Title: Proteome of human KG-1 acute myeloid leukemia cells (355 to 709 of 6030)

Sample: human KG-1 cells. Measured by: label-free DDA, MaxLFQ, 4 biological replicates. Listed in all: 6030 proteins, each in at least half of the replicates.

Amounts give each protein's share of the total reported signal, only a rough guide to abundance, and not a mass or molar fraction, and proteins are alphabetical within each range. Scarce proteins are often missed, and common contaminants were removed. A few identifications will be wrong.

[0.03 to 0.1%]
ABCE1 (ATP-binding cassette sub-family E member 1) [P61221]; ABCF1 (ATP-binding cassette sub-family F member 1) [Q8NE71]; ACAA2 (3-ketoacyl-CoA thiolase, mitochondrial) [P42765]; ACAT2 (Acetyl-CoA acetyltransferase, cytosolic) [Q9BWD1]; ACTR2 (Actin-related protein 2) [P61160]; ADAR (Double-stranded RNA-specific adenosine deaminase) [P55265]; ADSL (Adenylosuccinate lyase) [P30566]; ADSS2 (Adenylosuccinate synthetase isozyme 2) [P30520]; AGPS (Alkyldihydroxyacetonephosphate synthase, peroxisomal) [O00116]; AHSA1 (Activator of 90 kDa heat shock protein ATPase homolog 1) [O95433]; AIFM1 (Apoptosis-inducing factor 1, mitochondrial) [O95831]; AKR1A1 (Aldo-keto reductase family 1 member A1) [P14550]; ALDH9A1 (4-trimethylaminobutyraldehyde dehydrogenase) [P49189]; ALYREF (THO complex subunit 4) [Q86V81]; ANP32B (Acidic leucine-rich nuclear phosphoprotein 32 family member B) [Q92688]; ANXA11 (Annexin A11) [P50995]; ANXA6 (Annexin) [E5RK69]; AP1B1 (AP-1 complex subunit beta-1) [Q10567]; ARFGEF1 (Brefeldin A-inhibited guanine nucleotide-exchange protein 1) [Q9Y6D6]; ARHGDIA (Rho GDP-dissociation inhibitor 1) [P52565]; ARPC2 (Actin-related protein 2/3 complex subunit 2) [O15144]; ARPC4 (Actin-related protein 2/3 complex subunit 4) [P59998]; ARPC5 (Actin-related protein 2/3 complex subunit 5) [O15511]; ATAD3A (ATPase family AAA domain-containing protein 3A) [Q9NVI7]; ATP2A2 (Sarcoplasmic/endoplasmic reticulum calcium ATPase 2) [P16615]; ATP5PB (ATP synthase peripheral stalk subunit b, mitochondrial) [P24539]; ATP5PD (ATP synthase peripheral stalk subunit d, mitochondrial) [O75947]; B2M (Beta-2-microglobulin) [P61769]; B4DLN1 (Mitochondrial dicarboxylate carrier).
BAG2 (BAG family molecular chaperone regulator 2) [O95816]; BANF1 (Barrier-to-autointegration factor) [O75531]; BAZ1B (Tyrosine-protein kinase BAZ1B) [Q9UIG0]; BCAP31 (B-cell receptor-associated protein 31) [P51572]; BCLAF1 (Bcl-2-associated transcription factor 1) [Q9NYF8]; BSG (Basigin) [P35613]; BTF3 (Transcription factor BTF3) [P20290]; BUB3 (Mitotic checkpoint protein BUB3) [O43684]; BZW1 (eIF5-mimic protein 2) [Q7L1Q6]; BZW2 (eIF5-mimic protein 1) [Q9Y6E2]; C1QBP (Complement component 1 Q subcomponent-binding protein, mitochondrial) [Q07021]; CAPRIN1 (Caprin-1) [Q14444]; CAPZA1 (F-actin-capping protein subunit alpha-1) [P52907]; CAPZA2 (F-actin-capping protein subunit alpha-2) [P47755]; CAT (Catalase) [P04040]; CBX3 (Chromobox protein homolog 3) [Q13185]; CD34 (Hematopoietic progenitor cell antigen CD34) [P28906]; CD44 (CD44 antigen) [P16070]; CDC37 (Hsp90 co-chaperone Cdc37) [Q16543]; CDC42 (Cell division control protein 42 homolog) [P60953]; CDK1 (Cyclin-dependent kinase 1) [P06493]; CDK6 (Cyclin-dependent kinase 6) [Q00534]; CHCHD3 (MICOS complex subunit MIC19) [Q9NX63]; CHORDC1 (Cysteine and histidine-rich domain-containing protein 1) [Q9UHD1]; CKAP5 (Cytoskeleton-associated protein 5) [Q14008]; CLTA (Clathrin light chain A) [P09496]; CNDP2 (Cytosolic non-specific dipeptidase) [Q96KP4]; COPB1 (Coatomer subunit beta) [P53618]; COPB2 (Coatomer subunit beta') [P35606].
COPG1 (Coatomer subunit gamma-1) [Q9Y678]; CORO7 (Coronin-7) [P57737]; COTL1 (Coactosin-like protein) [Q14019]; COX4I1 (Cytochrome c oxidase subunit 4 isoform 1, mitochondrial) [P13073]; COX5A (Cytochrome c oxidase subunit 5A, mitochondrial) [P20674]; CPNE1 (Copine-1) [Q99829]; CPT1A (Carnitine O-palmitoyltransferase 1, liver isoform) [P50416]; CS (Citrate synthase, mitochondrial) [O75390]; CSDE1 (Cold shock domain-containing protein E1) [O75534]; CTPS1 (CTP synthase 1) [P17812]; CTSC (Dipeptidyl peptidase 1) [P53634]; CTSD (Cathepsin D) [P07339]; CYB5R3 (NADH-cytochrome b5 reductase 3) [P00387]; CYC1 (Cytochrome c1, heme protein, mitochondrial) [P08574]; CYRIB (CYFIP-related Rac1 interactor B) [Q9NUQ9]; DDB1 (DNA damage-binding protein 1) [Q16531]; DDOST (Dolichyl-diphosphooligosaccharide--protein glycosyltransferase 48 kDa subunit) [P39656]; DDX6 (Probable ATP-dependent RNA helicase DDX6) [P26196]; DEK (Protein DEK) [P35659]; DHX15 (ATP-dependent RNA helicase DHX15) [O43143]; DKC1 (H/ACA ribonucleoprotein complex subunit DKC1) [O60832]; DLD (Dihydrolipoyl dehydrogenase, mitochondrial) [P09622]; DNAJA2 (DnaJ homolog subfamily A member 2) [O60884]; DNMT1 (DNA (cytosine-5)-methyltransferase 1) [P26358]; ECHS1 (Enoyl-CoA hydratase, mitochondrial) [P30084]; ECPAS (Proteasome adapter and scaffold protein ECM29) [Q5VYK3]; EIF2S1 (Eukaryotic translation initiation factor 2 subunit 1) [P05198]; EIF2S2 (Eukaryotic translation initiation factor 2 subunit 2) [P20042]; EIF2S3/EIF2S3B (Eukaryotic translation initiation factor 2 subunit 3) [P41091].
EIF3D (Eukaryotic translation initiation factor 3 subunit D) [O15371]; EIF3E (Eukaryotic translation initiation factor 3 subunit E) [P60228]; EIF3F (Eukaryotic translation initiation factor 3 subunit F) [O00303]; EIF3G (Eukaryotic translation initiation factor 3 subunit G) [O75821]; EIF3I (Eukaryotic translation initiation factor 3 subunit I) [Q13347]; EIF3J (Eukaryotic translation initiation factor 3 subunit J) [O75822]; EIF3L (Eukaryotic translation initiation factor 3 subunit L) [Q9Y262]; EIF3M (Eukaryotic translation initiation factor 3 subunit M) [Q7L2H7]; EIF4A3 (Eukaryotic initiation factor 4A-III) [P38919]; EIF4B (Eukaryotic translation initiation factor 4B) [P23588]; EIF4H (Eukaryotic translation initiation factor 4H) [Q15056]; EIF5 (Eukaryotic translation initiation factor 5) [P55010]; EIF5B (Eukaryotic translation initiation factor 5B) [O60841]; ELAVL1 (ELAV-like protein 1) [Q15717]; ELMO1 (Engulfment and cell motility protein 1) [Q92556]; ERH (Enhancer of rudimentary homolog) [P84090]; ERLIN2 (Erlin-2) [O94905]; ERP29 (Endoplasmic reticulum resident protein 29) [P30040]; ERP44 (Endoplasmic reticulum resident protein 44) [Q9BS26]; ESD (S-formylglutathione hydrolase) [P10768]; ESYT1 (Extended synaptotagmin-1) [Q9BSJ8]; ESYT2 (Extended synaptotagmin-2) [A0FGR8]; ETFB (Electron transfer flavoprotein subunit beta) [P38117]; EZR (Ezrin) [P15311]; FARSA (Phenylalanine--tRNA ligase alpha subunit) [Q9Y285]; FEN1 (Flap endonuclease 1) [P39748]; FERMT3 (Fermitin family homolog 3) [Q86UX7]; FKBP1A (Peptidyl-prolyl cis-trans isomerase FKBP1A) [P62942]; FKBP5 (Peptidyl-prolyl cis-trans isomerase FKBP5) [Q13451].
FLNB (Filamin-B) [O75369]; FMC1/LUC7L2 (Protein FMC1 homolog) [Q96HJ9]; FUS (RNA-binding protein FUS) [P35637]; G3BP1 (Ras GTPase-activating protein-binding protein 1) [Q13283]; G6PD (Glucose-6-phosphate 1-dehydrogenase) [P11413]; GGH (Gamma-glutamyl hydrolase) [Q92820]; GLO1 (Lactoylglutathione lyase) [Q04760]; GLRX3 (Glutaredoxin-3) [O76003]; GLUD1 (Glutamate dehydrogenase 1, mitochondrial) [P00367]; GNAI2 (Guanine nucleotide-binding protein G(i) subunit alpha-2) [P04899]; GNB1 (Guanine nucleotide-binding protein G(I)/G(S)/G(T) subunit beta-1) [P62873]; GSN (Gelsolin) [P06396]; GSTO1 (Glutathione S-transferase omega-1) [P78417]; H2BC21/H2BC11/H2BC3/… (Histone H2B type 2-E) [Q16778]; HADHB (Trifunctional enzyme subunit beta, mitochondrial) [P55084]; HCLS1 (Hematopoietic lineage cell-specific protein) [P14317]; HDLBP (Vigilin) [Q00341]; HEATR1 (HEAT repeat-containing protein 1) [Q9H583]; HK2 (Hexokinase-2) [P52789]; HLA-A (HLA class I histocompatibility antigen, A alpha chain) [P04439]; HMGB2 (High mobility group protein B2) [P26583]; HMGCS1 (Hydroxymethylglutaryl-CoA synthase, cytoplasmic) [Q01581]; HMGN3 (High mobility group nucleosome-binding domain-containing protein 3) [Q15651]; HNRNPAB (Heterogeneous nuclear ribonucleoprotein A/B) [Q99729]; HNRNPDL (Heterogeneous nuclear ribonucleoprotein D-like) [O14979]; HNRNPUL1 (Heterogeneous nuclear ribonucleoprotein U-like protein 1) [Q9BUJ2]; HNRNPUL2 (Heterogeneous nuclear ribonucleoprotein U-like protein 2) [Q1KMD3]; HPRT1 (Hypoxanthine-guanine phosphoribosyltransferase) [P00492]; HSD17B10 (3-hydroxyacyl-CoA dehydrogenase type-2) [Q99714].
HSP90AB2P (Putative heat shock protein HSP 90-beta 2) [Q58FF8]; HSPA6 (Heat shock 70 kDa protein 6) [P17066]; IARS2 (Isoleucine--tRNA ligase, mitochondrial) [Q9NSE4]; IDH3A (Isocitrate dehydrogenase [NAD] subunit alpha, mitochondrial) [P50213]; ILF2 (Interleukin enhancer-binding factor 2) [Q12905]; INPP5D (Phosphatidylinositol 3,4,5-trisphosphate 5-phosphatase 1) [Q92835]; IPO4 (Importin-4) [Q8TEX9]; IPO7 (Importin-7) [O95373]; ITGAL (Integrin alpha-L) [P20701]; ITGB2 (Integrin beta-2) [P05107]; KHDRBS1 (KH domain-containing, RNA-binding, signal transduction-associated protein 1) [Q07666]; KIF11 (Kinesin-like protein KIF11) [P52732]; KIF5B (Kinesin-1 heavy chain) [P33176]; KTN1 (Kinectin) [Q86UP2]; LAP3 (Cytosol aminopeptidase) [P28838]; LARS1 (Leucine--tRNA ligase, cytoplasmic) [Q9P2J5]; LBR (Delta(14)-sterol reductase LBR) [Q14739]; LMAN1 (Protein ERGIC-53) [P49257]; LONP1 (Lon protease homolog, mitochondrial) [P36776]; LRRC59 (Leucine-rich repeat-containing protein 59) [Q96AG4]; LRRFIP1 (Leucine-rich repeat flightless-interacting protein 1) [Q32MZ4]; LYN (Tyrosine-protein kinase Lyn) [P07948]; LYPLA1 (Acyl-protein thioesterase 1) [O75608]; MACF1 (Microtubule actin crosslinking factor 1) [H3BPE1]; MAN2B1 (Lysosomal alpha-mannosidase) [O00754]; MAP4 (Microtubule-associated protein) [E7EVA0]; MARS1 (Methionine--tRNA ligase, cytoplasmic) [P56192]; MAT2A (S-adenosylmethionine synthase isoform type-2) [P31153]; MDN1 (Midasin) [Q9NU22].
MSH6 (DNA mismatch repair protein Msh6) [P52701]; MTA2 (Metastasis-associated protein MTA2) [O94776]; MTPN (Myotrophin) [P58546]; MYBBP1A (Myb-binding protein 1A) [Q9BQG0]; MYL6 (Myosin light polypeptide 6) [P60660]; NARS1 (Asparagine--tRNA ligase, cytoplasmic) [O43776]; NAT10 (RNA cytidine acetyltransferase) [Q9H0A0]; NCAPD2 (Condensin complex subunit 1) [Q15021]; NHERF1 (Na(+)/H(+) exchange regulatory cofactor NHE-RF1) [O14745]; NNT (NAD(P) transhydrogenase, mitochondrial) [Q13423]; NOLC1 (Nucleolar and coiled-body phosphoprotein 1) [Q14978]; NOP2 (28S rRNA (cytosine(4447)-C(5))-methyltransferase) [P46087]; NOP58 (Nucleolar protein 58) [Q9Y2X3]; NPEPPS (Puromycin-sensitive aminopeptidase) [P55786]; NSF (Vesicle-fusing ATPase) [P46459]; NSFL1C (NSFL1 cofactor p47) [Q9UNZ2]; NSUN2 (RNA cytosine C(5)-methyltransferase NSUN2) [Q08J23]; NUDCD1 (NudC domain-containing protein 1) [Q96RS6]; NUP210 (Nuclear pore membrane glycoprotein 210) [Q8TEM1]; NUP93 (Nuclear pore complex protein Nup93) [Q8N1F7]; PAFAH1B3 (Platelet-activating factor acetylhydrolase IB subunit alpha1) [Q15102]; PAK2 (Serine/threonine-protein kinase PAK 2) [Q13177]; PCBP2 (Poly(rC)-binding protein 2) [Q15366]; PDCD11 (Protein RRP5 homolog) [Q14690]; PDIA4 (Protein disulfide-isomerase A4) [P13667]; PDS5B (Sister chromatid cohesion protein PDS5 homolog B) [Q9NTI5]; PFKL (ATP-dependent 6-phosphofructokinase, liver type) [P17858]; PFKP (ATP-dependent 6-phosphofructokinase, platelet type) [Q01813]; PLEK (Pleckstrin) [P08567].
PNN (Pinin) [Q9H307]; PNP (Purine nucleoside phosphorylase) [P00491]; PPM1G (Protein phosphatase 1G) [O15355]; PRDX4 (Peroxiredoxin-4) [Q13162]; PRDX5 (Peroxiredoxin-5, mitochondrial) [P30044]; PRMT1 (Protein arginine N-methyltransferase 1) [Q99873]; PRPF6 (Pre-mRNA-processing factor 6) [O94906]; PRRC2C (Protein PRRC2C) [Q9Y520]; PSIP1 (PC4 and SFRS1-interacting protein) [O75475]; PSMA1 (Proteasome subunit alpha type-1) [P25786]; PSMA3 (Proteasome subunit alpha type-3) [P25788]; PSMA5 (Proteasome subunit alpha type-5) [P28066]; PSMA6 (Proteasome subunit alpha type-6) [P60900]; PSMA7 (Proteasome subunit alpha type-7) [O14818]; PSMB1 (Proteasome subunit beta type-1) [P20618]; PSMB8 (Proteasome subunit beta type-8) [P28062]; PSMC1 (26S proteasome regulatory subunit 4) [P62191]; PSMC2 (26S proteasome regulatory subunit 7) [P35998]; PSMC3 (26S proteasome regulatory subunit 6A) [P17980]; PSMC4 (26S proteasome regulatory subunit 6B) [P43686]; PSMC5 (26S proteasome regulatory subunit 8) [P62195]; PSMC6 (26S proteasome regulatory subunit 10B) [P62333]; PSMD11 (26S proteasome non-ATPase regulatory subunit 11) [O00231]; PSMD13 (26S proteasome non-ATPase regulatory subunit 13) [Q9UNM6]; PSMD3 (26S proteasome non-ATPase regulatory subunit 3) [O43242]; PSMD6 (26S proteasome non-ATPase regulatory subunit 6) [Q15008]; PSMD7 (26S proteasome non-ATPase regulatory subunit 7) [P51665]; PSME2 (Proteasome activator complex subunit 2) [Q9UL46]; PUF60 (Poly(U)-binding-splicing factor PUF60) [Q9UHX1].
QARS1 (Glutamine--tRNA ligase) [P47897]; RAB10 (Ras-related protein Rab-10) [P61026]; RAB11A (Ras-related protein Rab-11A) [P62491]; RAB14 (Ras-related protein Rab-14) [P61106]; RAB1A (Ras-related protein Rab-1A) [P62820]; RAB2A (Ras-related protein Rab-2A) [P61019]; RAB7A (Ras-related protein Rab-7a) [P51149]; RAC2 (Ras-related C3 botulinum toxin substrate 2) [P15153]; RAD23B (UV excision repair protein RAD23 homolog B) [P54727]; RALY (RNA-binding protein Raly) [Q9UKM9]; RANGAP1 (Ran GTPase-activating protein 1) [P46060]; RBM14 (RNA-binding protein 14) [Q96PK6]; RCC1 (Regulator of chromosome condensation) [P18754]; RHOA (Transforming protein RhoA) [P61586]; RNF213 (E3 ubiquitin-protein ligase RNF213) [Q63HN8]; RNH1 (Ribonuclease inhibitor) [P13489]; RPL14 (Large ribosomal subunit protein eL14) [P50914]; RPL18A (Large ribosomal subunit protein eL20) [Q02543]; RPL21 (Large ribosomal subunit protein eL21) [P46778]; RPL22 (Large ribosomal subunit protein eL22) [P35268]; RPL23 (Large ribosomal subunit protein uL14) [P62829]; RPL27 (Large ribosomal subunit protein eL27) [P61353]; RPL28 (Large ribosomal subunit protein eL28) [P46779]; RPL29 (Large ribosomal subunit protein eL29) [P47914]; RPL30 (Large ribosomal subunit protein eL30) [P62888]; RPL31 (Large ribosomal subunit protein eL31) [P62899]; RPL32 (Large ribosomal subunit protein eL32) [P62910]; RPL34 (Large ribosomal subunit protein eL34) [P49207]; RPL9 (Large ribosomal subunit protein uL6) [P32969].
RPLP1 (Large ribosomal subunit protein P1) [P05386]; RPS14 (Small ribosomal subunit protein uS11) [P62263]; RPS15 (Small ribosomal subunit protein uS19) [P62841]; RPS15A (Small ribosomal subunit protein uS8) [P62244]; RPS17 (Small ribosomal subunit protein eS17) [P08708]; RPS21 (Small ribosomal subunit protein eS21) [P63220]; RPS23 (Small ribosomal subunit protein uS12) [P62266]; RPS26/RPS26P11 (Small ribosomal subunit protein eS26) [P62854]; RPS27 (Small ribosomal subunit protein eS27) [P42677]; RRP12 (RRP12-like protein) [Q5JTH9]; RTCB (RNA-splicing ligase RtcB homolog) [Q9Y3I0]; RTRAF (RNA transcription, translation and transport factor protein) [Q9Y224]; SAE1 (SUMO-activating enzyme subunit 1) [Q9UBE0]; SDHA (Succinate dehydrogenase [ubiquinone] flavoprotein subunit, mitochondrial) [P31040]; SEPTIN2 (Septin-2) [Q15019]; SEPTIN6 (Septin-6) [Q14141]; SEPTIN7 (Septin-7) [Q16181]; SEPTIN9 (Septin-9) [Q9UHD8]; SERPINB1 (Leukocyte elastase inhibitor) [P30740]; SF3A1 (Splicing factor 3A subunit 1) [Q15459]; SF3A3 (Splicing factor 3A subunit 3) [Q12874]; SFXN1 (Sideroflexin-1) [Q9H9B4]; SH3BGRL3 (SH3 domain-binding glutamic acid-rich-like protein 3) [Q9H299]; SKP1 (S-phase kinase-associated protein 1) [P63208]; SLC25A3 (Solute carrier family 25 member 3) [Q00325]; SLC25A5 (ADP/ATP translocase 2) [P05141]; SLC3A2 (Amino acid transporter heavy chain SLC3A2) [P08195]; SLIRP (SRA stem-loop-interacting RNA-binding protein, mitochondrial) [Q9GZT3]; SMARCA5 (SWI/SNF-related matrix-associated actin-dependent regulator of chromatin subfamily A member 5) [O60264].
SMARCC1 (SWI/SNF complex subunit SMARCC1) [Q92922]; SMC1A (Structural maintenance of chromosomes protein 1A) [Q14683]; SMC2 (Structural maintenance of chromosomes protein 2) [O95347]; SMC3 (Structural maintenance of chromosomes protein 3) [Q9UQE7]; SMC4 (Structural maintenance of chromosomes protein 4) [Q9NTJ3]; SNRNP70 (U1 small nuclear ribonucleoprotein 70 kDa) [P08621]; SNRPD2 (Small nuclear ribonucleoprotein Sm D2) [P62316]; SNU13 (NHP2-like protein 1) [P55769]; SOD2 (Superoxide dismutase [Mn], mitochondrial) [P04179]; SP100 (Nuclear autoantigen Sp-100) [P23497]; SRI (Sorcin) [P30626]; SRP14 (Signal recognition particle 14 kDa protein) [P37108]; SRP9 (Signal recognition particle 9 kDa protein) [P49458]; SRRM2 (Serine/arginine repetitive matrix protein 2) [Q9UQ35]; SRRT (Serrate RNA effector molecule homolog) [Q9BXP5]; SRSF2 (Serine/arginine-rich splicing factor 2) [Q01130]; SRSF6 (Serine/arginine-rich splicing factor 6) [Q13247]; SRSF7 (Serine/arginine-rich splicing factor 7) [Q16629]; SSRP1 (FACT complex subunit SSRP1) [Q08945]; STRAP (Serine-threonine kinase receptor-associated protein) [Q9Y3F4]; SUMO2 (Small ubiquitin-related modifier 2) [P61956]; TAF15 (TATA-binding protein-associated factor 2N) [Q92804]; TBCA (Tubulin-specific chaperone A) [O75347]; TIMM44 (Mitochondrial import inner membrane translocase subunit TIM44) [O43615]; TNPO1 (Transportin-1) [Q92973]; TOMM70 (Mitochondrial import receptor subunit TOM70) [O94826]; TOP2A (DNA topoisomerase 2-alpha) [P11388]; TPP2 (Tripeptidyl-peptidase 2) [P29144]; TRIM25 (E3 ubiquitin/ISG15 ligase TRIM25) [Q14258].
TTLL12 (Tubulin--tyrosine ligase-like protein 12) [Q14166]; TUBB8/TUBB8B (Tubulin beta-8 chain) [Q3ZCM7]; U2AF1 (Splicing factor U2AF 35 kDa subunit) [Q01081]; U2AF2 (Splicing factor U2AF 65 kDa subunit) [P26368]; U2SURP (U2 snRNP-associated SURP motif-containing protein) [O15042]; UBA2 (SUMO-activating enzyme subunit 2) [Q9UBT2]; UBE2L3 (Ubiquitin-conjugating enzyme E2 L3) [P68036]; UBE2V1 (Ubiquitin-conjugating enzyme E2 variant 1) [Q13404]; UBR4 (E3 ubiquitin-protein ligase UBR4) [Q5T4S7]; UGGT1 (UDP-glucose:glycoprotein glucosyltransferase 1) [Q9NYU2]; UPF1 (Regulator of nonsense transcripts 1) [Q92900]; UQCRC1 (Cytochrome b-c1 complex subunit 1, mitochondrial) [P31930]; USP14 (Ubiquitin carboxyl-terminal hydrolase 14) [P54578]; USP7 (Ubiquitin carboxyl-terminal hydrolase 7) [Q93009]; VAMP8 (Vesicle-associated membrane protein 8) [Q9BV40]; VAPA (Vesicle-associated membrane protein-associated protein A) [Q9P0L0]; VPS35 (Vacuolar protein sorting-associated protein 35) [Q96QK1]; WARS1 (Tryptophan--tRNA ligase, cytoplasmic) [P23381]; WDR1 (WD repeat-containing protein 1) [O75083]; XPO5 (Exportin-5) [Q9HAV4]; ZC3HAV1 (Zinc finger CCCH-type antiviral protein 1) [Q7Z2W4]; ZYX (Zyxin) [Q15942].

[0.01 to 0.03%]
ADK (Adenosine kinase) [P55263]; AKR1B1 (Aldo-keto reductase family 1 member B1) [P15121]; API5 (Apoptosis inhibitor 5) [Q9BZZ5]; FKBP3 (Peptidyl-prolyl cis-trans isomerase FKBP3) [Q00688]; GATD3 (Glutamine amidotransferase-like class 1 domain-containing protein 3, mitochondrial) [P0DPI2]; H3-7 (Histone H3-7) [Q5TEC6]; LASP1 (LIM and SH3 domain protein 1) [Q14847]; LMNB2 (Lamin-B2) [Q03252]; NAMPT (Nicotinamide phosphoribosyltransferase) [P43490]; NUDT5 (ADP-sugar pyrophosphatase) [Q9UKK9]; NUP205 (Nuclear pore complex protein Nup205) [Q92621]; PDHB (Pyruvate dehydrogenase E1 component subunit beta, mitochondrial) [P11177]; RHOG (Rho-related GTP-binding protein RhoG) [P84095]; UCHL5 (Ubiquitin carboxyl-terminal hydrolase) [Q5LJA5].